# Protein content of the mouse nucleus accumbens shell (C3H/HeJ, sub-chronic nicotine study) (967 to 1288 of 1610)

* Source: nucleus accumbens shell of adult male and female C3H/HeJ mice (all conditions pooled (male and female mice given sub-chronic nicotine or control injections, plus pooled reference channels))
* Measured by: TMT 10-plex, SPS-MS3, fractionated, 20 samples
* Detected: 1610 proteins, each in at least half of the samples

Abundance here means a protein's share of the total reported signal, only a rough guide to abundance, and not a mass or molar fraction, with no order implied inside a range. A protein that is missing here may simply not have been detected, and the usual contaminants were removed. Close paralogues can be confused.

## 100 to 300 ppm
* Acaa2 3-ketoacyl-CoA thiolase, mitochondrial [Q8BWT1]
* Acadl Long-chain specific acyl-CoA dehydrogenase, mitochondrial [P51174]
* Ahsa1 Activator of 90 kDa heat shock protein ATPase homolog 1 [Q8BK64]
* Araf Serine/threonine-protein kinase A-Raf [P04627]
* Atp5f1e ATP synthase F(1) complex subunit epsilon, mitochondrial [P56382]
* Atp5mf ATP synthase F(0) complex subunit f, mitochondrial [P56135]
* Bdh1 D-beta-hydroxybutyrate dehydrogenase, mitochondrial [Q80XN0]
* Cacna2d1 Voltage-dependent calcium channel subunit alpha-2/delta-1 [O08532]
* Clasp2 CLIP-associating protein 2 [Q8BRT1]
* Coro1b Coronin-1B [Q9WUM3]
* Eif2s2 Eukaryotic translation initiation factor 2 subunit 2 [Q99L45]
* Eif4a1 Eukaryotic initiation factor 4A-I [P60843]
* Fdps Farnesyl pyrophosphate synthase [Q920E5]
* Gna11 Guanine nucleotide-binding protein subunit alpha-11 [P21278]
* Gsta4 Glutathione S-transferase A4 [P24472]
* Kars1 Lysine--tRNA ligase [Q99MN1]
* Lonp1 Lon protease homolog, mitochondrial [Q8CGK3]
* Lta4h Leukotriene A-4 hydrolase [P24527]
* Lxn Latexin [P70202]
* Lypla2 Acyl-protein thioesterase 2 [Q9WTL7]
* Me1 NADP-dependent malic enzyme [P06801]
* Mob4 MOB-like protein phocein [Q6PEB6]
* Mtcl3 Microtubule cross-linking factor 3 [Q6NZL0]
* Olfm1 Noelin [O88998]
* Phpt1 14 kDa phosphohistidine phosphatase [Q9DAK9]
* Pi4ka Phosphatidylinositol 4-kinase alpha [E9Q3L2]
* Ppp5c Serine/threonine-protein phosphatase 5 [Q60676]
* Prpsap1 Phosphoribosyl pyrophosphate synthase-associated protein 1 [Q9D0M1]
* Psmd14 26S proteasome non-ATPase regulatory subunit 14 [O35593]
* Rab35 Ras-related protein Rab-35 [Q6PHN9]
* Rasgrp2 RAS guanyl-releasing protein 2 [Q9QUG9]
* Rbbp4/Rbbp7 Histone-binding protein RBBP4 [Q60972]
* Rpl11 Large ribosomal subunit protein uL5 [Q9CXW4]
* Rpl18 Large ribosomal subunit protein eL18 [P35980]
* Rpl6 Large ribosomal subunit protein eL6 [P47911]
* Rps16 Small ribosomal subunit protein uS9 [P14131]
* Rps9 Small ribosomal subunit protein uS4 [Q6ZWN5]
* Sirt2 NAD-dependent protein deacetylase sirtuin-2 [Q8VDQ8]
* Slc4a4 Electrogenic sodium bicarbonate cotransporter 1 [O88343]
* Sms Spermine synthase [P97355]
* Srgap3 SLIT-ROBO Rho GTPase-activating protein 3 [Q812A2]
* Thop1 Thimet oligopeptidase [Q8C1A5]
* Tsn Translin [Q62348]
* Tst Thiosulfate sulfurtransferase [P52196]
* Txnl1 Thioredoxin-like protein 1 [Q8CDN6]
* Ubap2l Ubiquitin-associated protein 2-like [Q80X50]
* Ube2k Ubiquitin-conjugating enzyme E2 K [P61087]

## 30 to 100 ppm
* Abhd12 Lysophosphatidylserine lipase ABHD12 [Q99LR1]
* Abi2 Abl interactor 2 [P62484]
* Acad9 Complex I assembly factor ACAD9, mitochondrial [Q8JZN5]
* Ache Acetylcholinesterase [P21836]
* Acp1 Low molecular weight phosphotyrosine protein phosphatase [Q9D358]
* Acsf2 Medium-chain acyl-CoA ligase ACSF2, mitochondrial [Q8VCW8]
* Acsl1 Long-chain-fatty-acid--CoA ligase 1 [P41216]
* Acy1 Aminoacylase-1 [Q99JW2]
* Acyp1 Acylphosphatase-1 [P56376]
* Acyp2 Acylphosphatase-2 [P56375]
* Adam23 Disintegrin and metalloproteinase domain-containing protein 23 [Q9R1V7]
* Adgrb3 Adhesion G protein-coupled receptor B3 [Q80ZF8]
* Adgrl1 Adhesion G protein-coupled receptor L1 [Q80TR1]
* Adissp Adipose-secreted signaling protein [Q9D1K7]
* Agap3 Arf-GAP with GTPase, ANK repeat and PH domain-containing protein 3 [Q8VHH5]
* Agpat3 1-acyl-sn-glycerol-3-phosphate acyltransferase gamma [Q9D517]
* Aifm1 Apoptosis-inducing factor 1, mitochondrial [Q9Z0X1]
* Ak4 Adenylate kinase 4, mitochondrial [Q9WUR9]
* Akap7 A-kinase anchor protein 7 isoform alpha [O55074]
* Alad Delta-aminolevulinic acid dehydratase [P10518]
* Aldh7a1 Alpha-aminoadipic semialdehyde dehydrogenase [Q9DBF1]
* Aldh9a1 4-trimethylaminobutyraldehyde dehydrogenase [Q9JLJ2]
* Ank3 Ankyrin-3 [G5E8K5]
* Ap1g1 AP-1 complex subunit gamma-1 [P22892]
* Ap2s1 AP-2 complex subunit sigma [P62743]
* Apoa1 Apolipoprotein A-I [Q00623]
* Appl1 DCC-interacting protein 13-alpha [Q8K3H0]
* Arhgap26 Rho GTPase-activating protein 26 [Q6ZQ82]
* Arhgef7 Rho guanine nucleotide exchange factor 7 [Q9ES28]
* Armc10 Armadillo repeat-containing protein 10 [Q9D0L7]
* Atad1 Outer mitochondrial transmembrane helix translocase [Q9D5T0]
* Atcay Caytaxin [Q8BHE3]
* Atp1b3 Sodium/potassium-transporting ATPase subunit beta-3 [P97370]
* Bcat1 Branched-chain-amino-acid aminotransferase, cytosolic [P24288]
* Bcr Breakpoint cluster region protein [Q6PAJ1]
* Bcs1l Mitochondrial chaperone BCS1 [Q9CZP5]
* Blvrb Flavin reductase (NADPH) [Q923D2]
* Bphl Serine hydrolase BPHL [Q8R164]
* Btbd8 BTB/POZ domain-containing protein 8 [D3YUB6]
* C1qbp Complement component 1 Q subcomponent-binding protein, mitochondrial [O35658]
* Cacna2d3 Voltage-dependent calcium channel subunit alpha-2/delta-3 [Q9Z1L5]
* Cacnb4 Voltage-dependent L-type calcium channel subunit beta-4 [Q8R0S4]
* Cacng8 Voltage-dependent calcium channel gamma-8 subunit [Q8VHW2]
* Cacybp Calcyclin-binding protein [Q9CXW3]
* Camk2g Calcium/calmodulin-dependent protein kinase type II subunit gamma [Q923T9]
* Capn2 Calpain-2 catalytic subunit [O08529]
* Cbarp Voltage-dependent calcium channel beta subunit-associated regulatory protein [Q66L44]
* Ccsap Centriole, cilia and spindle-associated protein [Q8QZT2]
* Cd200 OX-2 membrane glycoprotein [O54901]
* Cdc42bpb Serine/threonine-protein kinase MRCK beta [Q7TT50]
* Cdh13 Cadherin-13 [Q9WTR5]
* Cdk5 Cyclin-dependent kinase 5 [P49615]
* Chat Choline O-acetyltransferase [Q03059]
* Ckap4 Cytoskeleton-associated protein 4 [Q8BMK4]
* Clpp ATP-dependent Clp protease proteolytic subunit, mitochondrial [O88696]
* Cmas N-acylneuraminate cytidylyltransferase [Q99KK2]
* Cntnap1 Contactin-associated protein 1 [O54991]
* Comtd1 Catechol O-methyltransferase domain-containing protein 1 [Q8BIG7]
* Cops3 COP9 signalosome complex subunit 3 [O88543]
* Cops5 COP9 signalosome complex subunit 5 [O35864]
* Coro2b Coronin-2B [Q8BH44]
* Cpne6 Copine-6 [Q9Z140]
* Crk Adapter molecule crk [Q64010]
* Csnk2a1 Casein kinase II subunit alpha [Q60737]
* Ctnnd2 Catenin delta-2 [O35927]
* Cul2 Cullin-2 [Q9D4H8]
* Cul3 Cullin-3 [Q9JLV5]
* Cyb5r1 NADH-cytochrome b5 reductase 1 [Q9DB73]
* Cyp46a1 Cholesterol 24-hydroxylase [Q9WVK8]
* Dctn3 Dynactin subunit 3 [Q9Z0Y1]
* Dctn4 Dynactin subunit 4 [Q8CBY8]
* Ddost Dolichyl-diphosphooligosaccharide--protein glycosyltransferase 48 kDa subunit [O54734]
* Ddx6 Probable ATP-dependent RNA helicase DDX6 [P54823]
* Dhrs1 Dehydrogenase/reductase SDR family member 1 [Q99L04]
* Dlgap4 Disks large-associated protein 4 [B1AZP2]
* Dnaja1 DnaJ homolog subfamily A member 1 [P63037]
* Dnaja3 DnaJ homolog subfamily A member 3, mitochondrial [Q99M87]
* Dnajc8 DnaJ homolog subfamily C member 8 [Q6NZB0]
* Dpp10 Inactive dipeptidyl peptidase 10 [Q6NXK7]
* Dpp3 Dipeptidyl peptidase 3 [Q99KK7]
* Dusp3 Dual specificity protein phosphatase 3 [Q9D7X3]
* Dync1i1 Cytoplasmic dynein 1 intermediate chain 1 [O88485]
* Dynlrb1 Dynein light chain roadblock-type 1 [P62627]
* Eef1b Elongation factor 1-beta [O70251]
* Efr3b Protein EFR3 homolog B [Q6ZQ18]
* Eif2s1 Eukaryotic translation initiation factor 2 subunit 1 [Q6ZWX6]
* Eif2s3x/Eif2s3y Eukaryotic translation initiation factor 2 subunit 3, X-linked [Q9Z0N1]
* Eif3j1/Eif3j2 Eukaryotic translation initiation factor 3 subunit J-A [Q3UGC7]
* Eif5 Eukaryotic translation initiation factor 5 [P59325]
* Elob Elongin-B [P62869]
* Endod1 Endonuclease domain-containing 1 protein [Q8C522]
* Epha4 Ephrin type-A receptor 4 [Q03137]
* Eprs1 Bifunctional glutamate/proline--tRNA ligase [Q8CGC7]
* Eps15l1 Epidermal growth factor receptor substrate 15-like 1 [Q60902]
* FAM120A Constitutive coactivator of PPAR-gamma-like protein 1 [Q6A0A9]
* Farsa Phenylalanine--tRNA ligase alpha subunit [Q8C0C7]
* Farsb Phenylalanine--tRNA ligase beta subunit [Q9WUA2]
* Fhl1 Four and a half LIM domains protein 1 [P97447]
* Fkbp3 Peptidyl-prolyl cis-trans isomerase FKBP3 [Q62446]
* G3bp2 Ras GTPase-activating protein-binding protein 2 [P97379]
* Ganab Neutral alpha-glucosidase AB [Q8BHN3]
* Gfap Glial fibrillary acidic protein [P03995]
* Glrx5 Glutaredoxin-related protein 5, mitochondrial [Q80Y14]
* Gltp Glycolipid transfer protein [Q9JL62]
* Gna13 Guanine nucleotide-binding protein subunit alpha-13 [P27601]
* Gpd1 Glycerol-3-phosphate dehydrogenase [NAD(+)], cytoplasmic [P13707]
* Gps1 COP9 signalosome complex subunit 1 [Q99LD4]
* Gpx4 Phospholipid hydroperoxide glutathione peroxidase GPX4 [O70325]
* Grhpr Glyoxylate reductase/hydroxypyruvate reductase [Q91Z53]
* Gria1 Glutamate receptor 1 [P23818]
* Gria3/Gria4 Glutamate receptor 3 [Q9Z2W9]
* Grpel1 GrpE protein homolog 1, mitochondrial [Q99LP6]
* Gucy1b1 Guanylate cyclase soluble subunit beta-1 [O54865]
* Hadh Hydroxyacyl-coenzyme A dehydrogenase, mitochondrial [Q61425]
* Hdhd3 Haloacid dehalogenase-like hydrolase domain-containing protein 3 [Q9CYW4]
* Hebp1 Heme-binding protein 1 [Q9R257]
* Hgs Hepatocyte growth factor-regulated tyrosine kinase substrate [Q99LI8]
* Hip1r Huntingtin-interacting protein 1-related protein [Q9JKY5]
* Hnrnpdl Heterogeneous nuclear ribonucleoprotein D-like [Q9Z130]
* Hnrnph2 Heterogeneous nuclear ribonucleoprotein H2 [P70333]
* Hsd17b8 (3R)-3-hydroxyacyl-CoA dehydrogenase [P50171]
* Hspa2/Hspa1l Heat shock-related 70 kDa protein 2 [P17156]
* Hycc2 Hyccin 2 [Q8C729]
* Iba57 Iron-sulfur cluster assembly factor IBA57, mitochondrial [Q8CAK1]
* Inpp4a Inositol polyphosphate-4-phosphatase type I A [Q9EPW0]
* Jcad Junctional cadherin 5-associated protein [Q5DTX6]
* Kctd12 BTB/POZ domain-containing protein KCTD12 [Q6WVG3]
* Kiaa0513 Uncharacterized protein KIAA0513 [Q8R0A7]
* Kif1a/Kif1b Kinesin-like protein KIF1A [P33173]
* Kif21a Kinesin-like protein KIF21A [Q9QXL2]
* Kif5b/Kif5a Kinesin-1 heavy chain [Q61768]
* Lrp1 Prolow-density lipoprotein receptor-related protein 1 [Q91ZX7]
* Lrrc59 Leucine-rich repeat-containing protein 59 [Q922Q8]
* Lzts3 Leucine zipper putative tumor suppressor 3 [A2AHG0]
* Macf1 Microtubule-actin cross-linking factor 1, isoforms 1/2/3/4 [Q9QXZ0]
* Macroh2a1 Core histone macro-H2A.1 [Q9QZQ8]
* Macroh2a2 Core histone macro-H2A.2 [Q8CCK0]
* Maoa Amine oxidase [flavin-containing] A [Q64133]
* Mapk10/Mapk8 Mitogen-activated protein kinase 10 [Q61831]
* Mapre1 Microtubule-associated protein RP/EB family member 1 [Q61166]
* Mapre2 Microtubule-associated protein RP/EB family member 2 [Q8R001]
* Mccc2 Methylcrotonoyl-CoA carboxylase beta chain, mitochondrial [Q3ULD5]
* Me2 NAD-dependent malic enzyme, mitochondrial [Q99KE1]
* Mfn2 Mitofusin-2 [Q80U63]
* Mlf2 Myeloid leukemia factor 2 [Q99KX1]
* Mmut Methylmalonyl-CoA mutase, mitochondrial [P16332]
* Mpst 3-mercaptopyruvate sulfurtransferase [Q99J99]
* Mtarc2 Mitochondrial amidoxime reducing component 2 [Q922Q1]
* Mthfd1 C-1-tetrahydrofolate synthase, cytoplasmic [Q922D8]
* Mtrex Exosome RNA helicase MTR4 [Q9CZU3]
* Myef2 Myelin expression factor 2 [Q8C854]
* Nans N-acetylneuraminate-9-phosphate synthase [Q99J77]
* Nap1l1 Nucleosome assembly protein 1-like 1 [P28656]
* Nbea Neurobeachin [Q9EPN1]
* Nceh1 Neutral cholesterol ester hydrolase 1 [Q8BLF1]
* Ndrg3 Protein NDRG3 [Q9QYF9]
* Ndufc2 NADH dehydrogenase [ubiquinone] 1 subunit C2 [Q9CQ54]
* Ngef Ephexin-1 [Q8CHT1]
* Nmt2 Glycylpeptide N-tetradecanoyltransferase 2 [O70311]
* Nptxr Neuronal pentraxin receptor [Q99J85]
* Nt5dc3 5'-nucleotidase domain-containing protein 3 [Q3UHB1]
* Nutf2 Nuclear transport factor 2 [P61971]
* Oat Ornithine aminotransferase, mitochondrial [P29758]
* Ola1 Obg-like ATPase 1 [Q9CZ30]
* Osbpl8 Oxysterol-binding protein-related protein 8 [B9EJ86]
* Pafah1b2 Platelet-activating factor acetylhydrolase IB subunit alpha2 [Q61206]
* Pdap1 28 kDa heat- and acid-stable phosphoprotein [Q3UHX2]
* Pde1a Dual specificity calcium/calmodulin-dependent 3',5'-cyclic nucleotide phosphodiesterase 1A [Q61481]
* Pdia4 Protein disulfide-isomerase A4 [P08003]
* Pex19 Peroxisomal biogenesis factor 19 [Q8VCI5]
* Pfdn1 Prefoldin subunit 1 [Q9CWM4]
* Pfdn5 Prefoldin subunit 5 [Q9WU28]
* Pgp Glycerol-3-phosphate phosphatase [Q8CHP8]
* Pip4k2b Phosphatidylinositol 5-phosphate 4-kinase type-2 beta [Q80XI4]
* Pitpnm1 Membrane-associated phosphatidylinositol transfer protein 1 [O35954]
* Pitpnm2 Membrane-associated phosphatidylinositol transfer protein 2 [Q6ZPQ6]
* Pkia cAMP-dependent protein kinase inhibitor alpha [P63248]
* Plcl2 Inactive phospholipase C-like protein 2 [Q8K394]
* Plcxd3 PI-PLC X domain-containing protein 3 [Q8BLJ3]
* Plpp3 Phospholipid phosphatase 3 [Q99JY8]
* Plppr4 Phospholipid phosphatase-related protein type 4 [Q7TME0]
* Plxna4 Plexin-A4 [Q80UG2]
* Por NADPH--cytochrome P450 reductase [P37040]
* Ppm1e Protein phosphatase 1E [Q80TL0]
* Ppp1cb Serine/threonine-protein phosphatase PP1-beta catalytic subunit [P62141]
* Ppp1cc Serine/threonine-protein phosphatase PP1-gamma catalytic subunit [P63087]
* Ppp2r5e Serine/threonine-protein phosphatase 2A 56 kDa regulatory subunit epsilon isoform [Q61151]
* Praf2 PRA1 family protein 2 [Q9JIG8]
* Psma3 Proteasome subunit alpha type-3 [O70435]
* Psmc3 26S proteasome regulatory subunit 6A [O88685]
* Psmc4 26S proteasome regulatory subunit 6B [P54775]
* Psmd11 26S proteasome non-ATPase regulatory subunit 11 [Q8BG32]
* Pspc1 Paraspeckle component 1 [Q8R326]
* Ptgr3 Prostaglandin reductase-3 [Q8BGC4]
* Ptpa Serine/threonine-protein phosphatase 2A activator [P58389]
* Rab18 Ras-related protein Rab-18 [P35293]
* Rab21 Ras-related protein Rab-21 [P35282]
* Rab5a Ras-related protein Rab-5A [Q9CQD1]
* Rabggta Geranylgeranyl transferase type-2 subunit alpha [Q9JHK4]
* Rcn2 Reticulocalbin-2 [Q8BP92]
* Rdx Radixin [P26043]
* Rgs17/Rgs19/Rgs20 Regulator of G-protein signaling 17 [Q9QZB0]
* Rhot1 Mitochondrial Rho GTPase 1 [Q8BG51]
* Rmdn3 Regulator of microtubule dynamics protein 3 [Q3UJU9]
* Rpl10/Rpl10l Large ribosomal subunit protein uL16 [Q6ZWV3]
* Rpl15 Large ribosomal subunit protein eL15 [Q9CZM2]
* Rpl19 Large ribosomal subunit protein eL19 [P84099]
* Rpl30 Large ribosomal subunit protein eL30 [P62889]
* Rpl31 Large ribosomal subunit protein eL31 [P62900]
* Rpl34 Large ribosomal subunit protein eL34 [Q9D1R9]
* Rpn1 Dolichyl-diphosphooligosaccharide--protein glycosyltransferase subunit 1 [Q91YQ5]
* Rps11 Small ribosomal subunit protein uS17 [P62281]
* Rps13 Small ribosomal subunit protein uS15 [P62301]
* Rps17 Small ribosomal subunit protein eS17 [P63276]
* Rps6ka2 Ribosomal protein S6 kinase alpha-2 [Q9WUT3]
* Rras2/Rras Ras-related protein R-Ras2 [P62071]
* Ruvbl1 RuvB-like 1 [P60122]
* Samm50 Sorting and assembly machinery component 50 homolog [Q8BGH2]
* Sbf1 Myotubularin-related protein 5 [Q6ZPE2]
* Scamp3 Secretory carrier-associated membrane protein 3 [O35609]
* Scg2 Secretogranin-2 [Q03517]
* Scg5 Neuroendocrine protein 7B2 [P12961]
* Scn9a/Scn4a Sodium channel protein type 9 subunit alpha [Q62205]
* Scp2 Sterol carrier protein 2 [P32020]
* Sec23a Protein transport protein Sec23A [Q01405]
* Serbp1 SERPINE1 mRNA-binding protein 1 [Q9CY58]
* Sfxn1 Sideroflexin-1 [Q99JR1]
* Sh3gl3 Endophilin-A3 [Q62421]
* Slc17a6 Vesicular glutamate transporter 2 [Q8BLE7]
* Slc1a4 Neutral amino acid transporter A [O35874]
* Slc6a1 Sodium- and chloride-dependent GABA transporter 1 [P31648]
* Slk STE20-like serine/threonine-protein kinase [O54988]
* Sncg Gamma-synuclein [Q9Z0F7]
* Snd1 Staphylococcal nuclease domain-containing protein 1 [Q78PY7]
* Snph/Sybu Syntaphilin [Q80U23]
* Snx2 Sorting nexin-2 [Q9CWK8]
* Snx27 Sorting nexin-27 [Q3UHD6]
* Snx5 Sorting nexin-5 [Q9D8U8]
* Sorbs1 Sorbin and SH3 domain-containing protein 1 [Q62417]
* Sorbs2 Sorbin and SH3 domain-containing protein 2 [Q3UTJ2]
* Specc1 Cytospin-B [Q5SXY1]
* Sri Sorcin [Q6P069]
* Srsf2 Serine/arginine-rich splicing factor 2 [Q62093]
* Srsf3 Serine/arginine-rich splicing factor 3 [P84104]
* Sst Somatostatin [P60041]
* Strap Serine-threonine kinase receptor-associated protein [Q9Z1Z2]
* Stub1 E3 ubiquitin-protein ligase CHIP [Q9WUD1]
* Stxbp5 Syntaxin-binding protein 5 [Q8K400]
* Tbcb Tubulin-folding cofactor B [Q9D1E6]
* Tecpr1 Tectonin beta-propeller repeat-containing protein 1 [Q80VP0]
* Timm10 Mitochondrial import inner membrane translocase subunit Tim10 [P62073]
* Timm29 Mitochondrial import inner membrane translocase subunit Tim29 [Q8BGX2]
* Tmx4 Thioredoxin-related transmembrane protein 4 [Q8C0L0]
* Tomm22 Mitochondrial import receptor subunit TOM22 homolog [Q9CPQ3]
* Tomm34 Mitochondrial import receptor subunit TOM34 [Q9CYG7]
* Tpp2 Tripeptidyl-peptidase 2 [Q64514]
* Trim2 Tripartite motif-containing protein 2 [Q9ESN6]
* Trim28 Transcription intermediary factor 1-beta [Q62318]
* Tsfm Elongation factor Ts, mitochondrial [Q9CZR8]
* Twf2 Twinfilin-2 [Q9Z0P5]
* Txnrd1 Thioredoxin reductase 1, cytoplasmic [Q9JMH6]
* U2af2 Splicing factor U2AF 65 kDa subunit [P26369]
* Ube2l3 Ubiquitin-conjugating enzyme E2 L3 [P68037]
* Ube2o (E3-independent) E2 ubiquitin-conjugating enzyme UBE2O [Q6ZPJ3]
* Ubqln1 Ubiquilin-1 [Q8R317]
* Ubqln2 Ubiquilin-2 [Q9QZM0]
* Uso1 General vesicular transport factor p115 [Q9Z1Z0]
* Usp14 Ubiquitin carboxyl-terminal hydrolase 14 [Q9JMA1]
* Usp9x Ubiquitin carboxyl-terminal hydrolase 9X [P70398]
* Vcan Versican core protein [Q62059]
* Wars1 Tryptophan--tRNA ligase, cytoplasmic [P32921]
* Wasf3 Actin-binding protein WASF3 [Q8VHI6]
* Wdr13 WD repeat-containing protein 13 [Q91V09]
* Xpnpep1 Xaa-Pro aminopeptidase 1 [Q6P1B1]
* Xpo7 Exportin-7 [Q9EPK7]